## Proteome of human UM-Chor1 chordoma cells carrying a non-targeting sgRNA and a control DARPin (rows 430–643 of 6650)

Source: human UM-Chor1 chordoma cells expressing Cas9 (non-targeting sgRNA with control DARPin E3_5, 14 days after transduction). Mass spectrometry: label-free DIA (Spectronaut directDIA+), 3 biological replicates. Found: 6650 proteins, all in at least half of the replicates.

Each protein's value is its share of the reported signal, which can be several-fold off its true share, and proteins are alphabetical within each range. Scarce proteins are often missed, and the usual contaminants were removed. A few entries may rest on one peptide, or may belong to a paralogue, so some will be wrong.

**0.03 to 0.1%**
gene	accession
ACAT2	Q9BWD1
ACOT13	Q9NPJ3
ACP1	P24666
ACTR2	P61160
ADH5	P11766
AK1	P00568
AKR1B10	O60218
ALDH9A1	P49189
AP2M1	Q96CW1
ATL3	Q6DD88
ATP2A2	P16615
ATP6V1B2	P21281
ATP9A	O75110
BSG	P35613
C11orf68	Q9H3H3
CA2	P00918
CALU	O43852
CAMK2D	Q13557
CAND1	Q86VP6
CAPN1	P07384
CCT5	P48643
CD47	Q08722
CDC37	Q16543
CHMP4B	Q9H444
CNP	P09543
COPB1	P53618
COPB2	P35606
COPZ1	P61923
CORO1B	Q9BR76
CPA4	Q9UI42
CPNE1	Q99829
CRYZ	Q08257
CTNNB1	P35222
CTTN	Q14247
DAD1	P61803
DDX17	Q92841
DDX6	P26196
DHX15	O43143
DLD	P09622
DLST	P36957
DNAJB1	P25685
DPM1	O60762
EHD1	Q9H4M9
EIF2S2	P20042
EIF3D	O15371
EIF3I	Q13347
EIF4G2	P78344
ERP44	Q9BS26
ETFB	P38117
FKBP3	Q00688
GALK1	P51570
GLO1	Q04760
GLRX3	O76003
GLS	O94925
GNAS	Q5JWF2
GSR	P00390
GYG1	P46976
HLA-B	P01889
HLA-C	P10321
HNRNPAB	Q99729
HNRNPH1	P31943
HSD17B4	P51659
HSPA6	P17066
IARS1	P41252
IDH1	O75874
ILF2	Q12905
IPO7	O95373
KPNB1	Q14974
LAMP1	P11279
LARS1	Q9P2J5
LIMS1	P48059
MAPRE1	Q15691
MARS1	P56192
ME1	P48163
MPDU1	O75352
MTCH2	Q9Y6C9
MTDH	Q86UE4
MTHFD1	P11586
MVP	Q14764
MYG1	Q9HB07
NANS	Q9NR45
NME2	P22392
NPEPPS	P55786
NUCKS1	Q9H1E3
PABPC1	P11940
PABPC4	Q13310
PAICS	P22234
PCMT1	P22061
PDHA1	P08559
POR	P16435
PPA1	Q15181
PPP2R1A	P30153
PRKAA1	Q13131
PSMB2	P49721
PSMB4	P28070
PSMB6	P28072
PSMB7	Q99436
PSMC1	P62191
PSMC3	P17980
PSMC4	P43686
PSMD14	O00487
PSMD2	Q13200
PSMD8	P48556
PTPA	Q15257
PTPN1	P18031
RAB10	P61026
RAB18	Q9NP72
RAB6A	P20340
RNPEP	Q9H4A4
RPN2	P04844
RPS15	P62841
RRAS	P10301
RSL1D1	O76021
RTCB	Q9Y3I0
RTN3	O95197
S100A6	P06703
SAR1A	Q9NR31
SCAMP3	O14828
SCCPDH	Q8NBX0
SEPTIN7	Q16181
SFXN1	Q9H9B4
SLC35B2	Q8TB61
SNRNP70	P08621
SNX3	O60493
SPTAN1	Q13813
SQSTM1	Q13501
SSR1	P43307
STAT3	P40763
SYPL1	Q16563
TES	Q9UGI8
TFRC	P02786
TMED10	P49755
TMED9	Q9BVK6
TMEM163	Q8TC26
TMEM33	P57088
TMPO	P42166
TMX2	Q9Y320
TP53I3	Q53FA7
TUBB4A	P04350
TXN	P10599
TXNL1	O43396
U2AF1	Q01081
U2AF2	P26368
UBE2K	P61086
UBE2V1	Q13404
WARS1	P23381
YARS1	P54577

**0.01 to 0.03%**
gene name	accession
AACS	Q86V21
ACADVL	P49748
ACTBL2	Q562R1
ADRM1	Q16186
AHSA1	O95433
AKR1A1	P14550
ANXA11	P50995
ARPC2	O15144
ATP5MF	P56134
ATP5PB	P24539
BCAP31	P51572
BZW1	Q7L1Q6
COPG1	Q9Y678
CORO1C	Q9ULV4
CYP20A1	Q6UW02
DBNL	Q9UJU6
DNPEP	Q9ULA0
ECH1	Q13011
EIF3E	P60228
ERGIC1	Q969X5
ERP29	P30040
ETHE1	O95571
EWSR1	Q01844
FAF2	Q96CS3
FEN1	P39748
FGF1	P05230
GALM	Q96C23
GNAI2	P04899
HK2	P52789
HMGB1	P09429
HSD17B10	Q99714
HSPH1	Q92598
KIF5B	P33176
LTA4H	P09960
MCM3	P25205
METAP2	P50579
NONO	Q15233
NSF	P46459
OAS3	Q9Y6K5
PCNA	P12004
PDLIM7	Q9NR12
PGRMC2	O15173
PNP	P00491
PPP2R2A	P63151
PREP	P48147
PRMT1	Q99873
PSMA3	P25788
PSMB3	P49720
PSMC5	P62195
PSMD1	Q99460
PSMD7	P51665
PSME3	P61289
PSPH	P78330
RAB32	Q13637
RHOA	P61586
RRBP1	Q9P2E9
SEC22B	O75396
SEC23A	Q15436
SNX9	Q9Y5X1
TLN1	Q9Y490
TMEM205	Q6UW68
TMEM43	Q9BTV4
TNPO1	Q92973
TRIM28	Q13263
USP5	P45974
VAPA	Q9P0L0
VARS1	P26640